OPG161 – Protein OPG161 in Vaccinia virus

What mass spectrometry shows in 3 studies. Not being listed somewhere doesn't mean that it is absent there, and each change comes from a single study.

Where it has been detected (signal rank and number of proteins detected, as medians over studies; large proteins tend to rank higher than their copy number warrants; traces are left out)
HFFF-TERT fibroblasts (Homo sapiens with Vaccinia virus) | no. 1400 of 7200 (1 study)

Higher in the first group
vaccinia virus 8 h vs 18 h mock, in human HFFF-TERT fibroblasts: 7.6-fold (n=3)
vaccinia virus 12 h vs 18 h mock, in human HFFF-TERT fibroblasts: 19-fold (n=3)
vaccinia virus 18 h vs 18 h mock, in human HFFF-TERT fibroblasts: 31-fold (n=3)
vaccinia virus infection (18 h) vs mock, in human HFFF-TERT fibroblasts, cell-surface glycoprotein enrichment: 31-fold (n=2)
vvDD-IL15 vaccinia virus infection vs mock, in human PANC-1 pancreatic carcinoma cells: 3.8-fold (n=4)
vvDD-IL2 vaccinia virus infection vs mock, in human PANC-1 pancreatic carcinoma cells: 2.8-fold (n=4)

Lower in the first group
MG132 (from 2 h after infection) vs no MG132, in vaccinia virus infection at 12 h, in human HFFF-TERT fibroblasts: 3-fold (n=3)

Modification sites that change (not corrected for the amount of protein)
S12 phosphorylation (P68617): vvDD-IL2 vaccinia virus infection vs mock, in human PANC-1 pancreatic carcinoma cells: 3.8-fold higher (n=4)
S15 phosphorylation (P68617): vvDD-IL2 vaccinia virus infection vs mock, in human PANC-1 pancreatic carcinoma cells: 3.2-fold higher (n=4)
S169 phosphorylation (P68617): vvDD-IL2 vaccinia virus infection vs mock, in human PANC-1 pancreatic carcinoma cells: 3.5-fold higher (n=4)
T3 phosphorylation (P68617): vvDD-IL2 vaccinia virus infection vs mock, in human PANC-1 pancreatic carcinoma cells: 1.4-fold higher (n=4)